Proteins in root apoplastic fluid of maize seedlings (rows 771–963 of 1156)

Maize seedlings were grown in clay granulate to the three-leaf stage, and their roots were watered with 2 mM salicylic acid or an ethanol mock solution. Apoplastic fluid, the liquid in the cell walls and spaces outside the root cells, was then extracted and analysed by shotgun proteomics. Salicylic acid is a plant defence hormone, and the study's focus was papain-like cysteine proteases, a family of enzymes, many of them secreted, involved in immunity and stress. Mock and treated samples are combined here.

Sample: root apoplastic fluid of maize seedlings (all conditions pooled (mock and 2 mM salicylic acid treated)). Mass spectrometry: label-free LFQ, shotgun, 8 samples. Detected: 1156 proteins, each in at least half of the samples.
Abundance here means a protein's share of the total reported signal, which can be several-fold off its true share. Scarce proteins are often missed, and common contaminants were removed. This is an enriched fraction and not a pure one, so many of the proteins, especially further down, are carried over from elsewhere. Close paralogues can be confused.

Gene or accession,Description,Amount (ppm),Detected in
A0A1D6K491,Cystathionine gamma-synthase 1 chloroplastic,120,7/8
A0A1D6LLU9,Prolyl oligopeptidase family protein,120,8/8
A0A1D6GGL9,Retrovirus-related Pol polyprotein LINE-1,120,7/8
FDH,Alcohol dehydrogenase class-3,120,8/8
A0A1D6QRE5,Uncharacterized protein,120,8/8
ZEAMMB73_Zm00001d023379,Pyruvate kinase,120,7/8
LOC100283462,Putative sarcosine oxidase,120,5/8
LOC100383093,Fasciclin-like arabinogalactan protein 10,120,6/8
LOC100284797,Pectin lyase-like superfamily protein,110,8/8
C2,Chalcone synthase C2,110,5/8
K7VNE0,Phosphoenolpyruvate carboxykinase homolog2,110,8/8
B6SPL7,Copper chaperone,110,6/8
ZEAMMB73_Zm00001d020401,Putative cinnamyl alcohol dehydrogenase 6,110,5/8
LOC100282470,26S proteasome non-ATPase regulatory subunit 8,110,7/8
C4JA40,Phosphoribosylformylglycinamidine cyclo-ligase,110,7/8
TUBB7/TUBB1,Tubulin beta-7 chain,110,8/8
C0P7E7,Actin-interacting protein 1-2,110,8/8
B6T563,Nucleoside N-ribohydrolase 3,110,7/8
K7W544,Putative carboxylesterase 2,110,8/8
ZEAMMB73_Zm00001d052457,Calcium-transporting ATPase,110,7/8
A0A1D6HRR5,Transducin family protein / WD-40 repeat family protein,110,8/8
B6T8G6,Cytochrome b5,110,8/8
A0A1D6F2W7,Protein transport protein SEC31 homolog B,110,8/8
ZEAMMB73_Zm00001d037018,DUF538 family protein,110,5/8
ADK1,"Adenylate kinase, chloroplastic",110,8/8
A0A1D6MSE2,Dihydrolipoyl dehydrogenase,110,7/8
Q8W0V2,Lipoxygenase,110,7/8
A0A1D6Q2K2,TUDOR-SN protein 1,110,8/8
B4FHM5,60S ribosomal protein L37a,110,4/8
LOC100280388,SKP1-like protein 1A,110,8/8
CKX1,Cytokinin dehydrogenase 1,110,8/8
A0A1D6I8F0,Ankyrin repeat domain-containing protein 2A,110,8/8
LOC100285733,Peptide methionine sulfoxide reductase,110,8/8
A0A1D6GH60,Glycosyl hydrolase family protein,110,8/8
ZEAMMB73_Zm00001d047765,Glutathione S-transferase L2 chloroplastic,110,4/8
A0A1D6MPG6,T-complex protein 1 subunit beta,110,8/8
A0A1D6H6P7,Metallopeptidase M24 family protein,110,8/8
A0A1D6G4F8,Villin-2,100,8/8
A0A1D6FXI1,Ras-related protein RABD2c,100,8/8
A0A1D6L9Y9,NAD-dependent epimerase/dehydratase,100,8/8
A0A1D6FBE8,26S proteasome non-ATPase regulatory subunit 14-like protein,100,8/8
ZEAMMB73_Zm00001d021421,UDP-glucose pyrophosphorylase2,100,8/8
C0PHR2,Cytochrome b561 and DOMON domain-containing protein,100,8/8
LOC100193035,DUF6817 domain-containing protein,100,7/8
B6TFE4,Ribokinase,100,8/8
ZEAMMB73_Zm00001d016551,Leucine aminopeptidase 2 chloroplastic,100,5/8
K7UW74,Dihydrolipoyl dehydrogenase,100,5/8
A0A1D6NS99,Acylaminoacyl-peptidase1,100,8/8
A0A1D6KBR6,Alpha-mannosidase,100,8/8
A0A1D6L6N3,Inosine-5-monophosphate dehydrogenase,100,8/8
B4FY87,Glutamate-oxaloacetate transaminase4,100,8/8
A0A1D6MNI9,Deoxy xylulose reductoisomerase1,100,8/8
C0P5C0,Importin subunit alpha,100,8/8
A0A1D6M3T8,GDSL esterase/lipase,100,8/8
A0A1D6GTH8,Serine carboxypeptidase-like 19,100,8/8
ZEAMMB73_Zm00001d045893,Retrovirus-related Pol polyprotein LINE-1,99,8/8
LOC541837,Glutathione S-transferase GST 24,99,8/8
LOC100279371,Glycosyltransferase,99,4/8
B6T8U0,Plasminogen activator inhibitor 1 RNA-binding protein,98,6/8
ZEAMMB73_Zm00001d020707,Putative carboxylesterase 2,98,8/8
C0P455,60S ribosomal protein L4-1,97,8/8
A0A1D6GTE1,26S proteasome non-ATPase regulatory subunit 13 homolog A,97,7/8
SPP1,Sucrose-phosphatase 1,97,8/8
LOC100274563,Zea nodulation homolog1,96,5/8
A0A1D6H6Y2,Putative elongation factor 1-gamma 2,96,6/8
RAMDAZC7,Cystatin-1,96,4/8
A0A1D6QM75,Tyrosine aminotransferase,96,8/8
ZEAMMB73_Zm00001d030373,Enolase2,94,4/8
B6TFS9,14-3-3-like protein A,94,4/8
GST3,Glutathione S-transferase 3,94,8/8
LOC100281999,Peptide methionine sulfoxide reductase B5,94,7/8
A0A1D6EDB6,Purple acid phosphatase,93,8/8
LOC100280301,Carboxypeptidase,93,8/8
LOC100191877,N-acetyl-gamma-glutamyl-phosphate reductase,91,7/8
A0A1D6KKP0,Putative 14-3-3 protein,90,6/8
A0A1D6HD80,RAN GTPase-activating protein 2,90,8/8
ZEAMMB73_Zm00001d016558,Glycosyl hydrolase family 10 protein / carbohydrate-binding domain-containing protein,90,5/8
C4J5Y0,Zinc finger (C3HC4-type RING finger) family protein,90,7/8
B8A1P1,Glutathione peroxidase,89,5/8
B6TSB3,Glucose-6-phosphate 1-dehydrogenase,89,8/8
LOC100286084,Fibroin heavy chain,89,7/8
A0A1D6HKP7,Annexin,89,8/8
A0A1D6L092,Heat shock 70 kDa protein 6 chloroplastic,89,7/8
K7TW48,"alpha-1,2-Mannosidase",89,8/8
A0A1D6JW70,V-type proton ATPase subunit a,88,8/8
K7TNM4,Nuclear transport factor 2 (NTF2) family protein with RNA binding (RRM-RBD-RNP motifs) domain,88,6/8
A0A1D6N9J5,Subtilisin-like serine endopeptidase family protein,87,7/8
B4F836,Lactoylglutathione lyase,87,8/8
ZEAMMB73_Zm00001d017818,Protease Do-like 7,87,8/8
C0P541,Pectin lyase-like superfamily protein,87,5/8
A0A1D6K434,Peroxidase,87,5/8
A0A1D6NUM4,Alpha/beta-Hydrolases superfamily protein,86,5/8
LOC100194034,Peroxidase,86,5/8
B4FU01,Cystathionine beta-lyase chloroplastic,85,8/8
B4F9J1,Beta-galactosidase,85,8/8
B4FUK7,Hydroxyproline-rich glycoprotein family protein,85,8/8
A0A1D6IWU4,Purple acid phosphatase,84,8/8
B6TIJ2,Acetylornithine deacetylase,84,7/8
ZEAMMB73_Zm00001d037288,Putative carboxylesterase 2,83,8/8
A0A1D6DZD8,Leucine-rich repeat transmembrane protein kinase,83,5/8
B4FNJ6,Ras-related protein ARA-3,82,5/8
B6T4R3,UTP--glucose-1-phosphate uridylyltransferase,82,7/8
K7ULE9,Extensin-like protein,82,8/8
LOC100282544,V-type proton ATPase subunit G,82,4/8
LOC541946,Glycine cleavage system P protein,81,8/8
B4FNC9,Small ubiquitin-related modifier,81,5/8
A0A1D6FWS0,Nucleosome assembly protein 1,81,8/8
A0A1D6EUL1,Valine--tRNA ligase mitochondrial 1,81,6/8
LOC732753,Cysteine proteinase inhibitor,81,6/8
B6THH7,Isoamyl acetate-hydrolyzing esterase,81,6/8
A0A1D6QCG6,T-complex protein 1 subunit alpha,80,8/8
C0PD02,Aldose 1-epimerase,80,8/8
cc3,Cysteine proteinase inhibitor,80,7/8
ZEAMMB73_Zm00001d032608,Alpha-galactosidase,79,6/8
LOC103626019,Osmotin-like protein OSM34,79,6/8
LOC606444,4-hydroxyphenylpyruvate dioxygenase,78,7/8
A0A1D6N9N7,Peroxidase,78,8/8
B4FN21,Proteasome subunit beta,77,7/8
Q9FPK7,Inositol-3-phosphate synthase,77,8/8
K7U159,Peroxidase,77,8/8
ZEAMMB73_Zm00001d013076,60S ribosomal protein L4-1,77,8/8
B4F938,Necrotic4,76,7/8
B6SX73,60S ribosomal protein L35-1,76,6/8
A0A1D6JE74,Uncharacterized protein,76,6/8
A0A1D6N521,Lipoxygenase,76,8/8
LOC100273860,Peroxiredoxin-2F mitochondrial,76,5/8
LOC100282241,Alpha/beta-Hydrolases superfamily protein,75,8/8
K7TN80,Nitrilase-like protein 2,75,7/8
A0A1D6H5Z9,Phosphoenolpyruvate carboxylase2,75,7/8
B4FX25,Putative UDP-arabinopyranose mutase 5,74,8/8
LOC100193482,Glutamate-1-semialdehyde 21-aminomutase 2 chloroplastic,74,7/8
LOC100274286,Glycosyltransferase,74,4/8
ZEAMMB73_Zm00001d004473,Pyruvate dehydrogenase E1 component subunit alpha,73,7/8
LOC100281069,Glyoxylate reductase,73,8/8
LOC100217032,Xyloglucan endotransglucosylase/hydrolase,73,4/8
Q5EUD6,Protein disulfide isomerase,72,8/8
A0A1D6DZ46,ABC transporter C family member 2,72,8/8
B6TGG7,3-oxoacyl-[acyl-carrier-protein] synthase,72,7/8
ZEAMMB73_Zm00001d034128,Peroxidase,71,8/8
LOC100284665,"Glucan endo-1,3-beta-glucosidase 6",71,8/8
LOC103637109,5-oxoprolinase,71,7/8
A0A1D6JDW7,26S proteasome non-ATPase regulatory subunit 1 homolog B,71,5/8
LOC100277782,Pollen Ole e 1 allergen and extensin family protein,70,5/8
GLN2,"Glutamine synthetase, chloroplastic",70,7/8
A0A1D6N9W8,Insulin-degrading enzyme-like 1 peroxisomal,69,7/8
C4JAI3,Cyclase family protein,69,6/8
LOC100283606,Cytidine deaminase,69,5/8
A0A1D6LZR2,Malic enzyme,68,8/8
A0A1D6G7L2,"4,5-DOPA dioxygenase extradiol",68,8/8
B4F972,Glutamate decarboxylase,68,8/8
ZEAMMB73_Zm00001d042767,Glucan endo-13-beta-glucosidase 14,68,8/8
LOC100284045,Thioredoxin reductase,68,8/8
K7VYS6,PLC-like phosphodiesterases superfamily protein,67,8/8
ARF1,ADP-ribosylation factor,67,7/8
A0A1D6F264,Peroxidase,67,7/8
B6T2Y5,S-formylglutathione hydrolase,67,7/8
A0A1D6EPL2,Annexin,67,8/8
LOC103654013,Aspartyl protease AED1,67,8/8
B4FQC9,Proline iminopeptidase,66,6/8
A0A1D6MGB9,Coatomer subunit alpha-1,64,7/8
B4G1R3,Ras-related protein RABH1b,64,4/8
C0P8C6,Putative TCP-1/cpn60 chaperonin family protein,64,8/8
A0A1D6QSU2,T-complex protein 1 subunit eta,64,7/8
LOC100272870,Acidic endochitinase,63,7/8
B4FQ26,IAA-amino acid hydrolase ILR1,63,7/8
C0HFL6,NADPH--cytochrome P450 reductase,63,7/8
C0P840,Lipoxygenase,62,8/8
B6UFW7,Putative carbohydrate esterase,62,5/8
A0A1D6JWQ6,Topless-related2,61,8/8
A0A1D6MSG0,Alpha-L-fucosidase 2,61,8/8
B7ZX71,Aspartate--tRNA ligase 2 cytoplasmic,61,7/8
B4FJ27,40S ribosomal protein S24,60,4/8
RAB2A/RAB2B,Ras-related protein Rab-2-A,60,5/8
LOC100273729,SOUL heme-binding family protein,60,5/8
LOC107228385,Nicotinamidase 2,60,8/8
atp1-a2,ATP synthase subunit alpha,59,8/8
LOC100279462,Calcium-dependent lipid-binding (CaLB domain) family protein,59,7/8
A0A1D6EVE8,Mo-molybdopterin cofactor sulfurase,59,5/8
ZEAMMB73_Zm00001d042768,Hevamine-A,58,7/8
B6SHT0,OB-fold nucleic acid binding domain containing protein,58,6/8
K7UR93,Ubiquitin family protein,58,8/8
ANT2/ANT1,"ADP,ATP carrier protein 2, mitochondrial",58,7/8
A0A1D6PAX2,Vacuolar-sorting receptor 1,57,7/8
LOC100282052,Peroxiredoxin-5,57,6/8
A0A1D6P4L8,NAD(P)-binding Rossmann-fold superfamily protein,57,7/8
OPR8,12-oxo-phytodienoic acid reductase,57,7/8
LOC100284565,Stem 28 kDa glycoprotein,56,4/8
LOC103627003,Peroxidase,55,7/8
LOC542727,3-phosphoshikimate 1-carboxyvinyltransferase,55,7/8
B8A0P3,Endoplasmin-like protein,55,6/8
Q94F79,NAP1-related protein 2,55,7/8
A0A1D6K0U6,L-Aspartase-like family protein,55,5/8
B4FMY6,V-type proton ATPase subunit C,55,7/8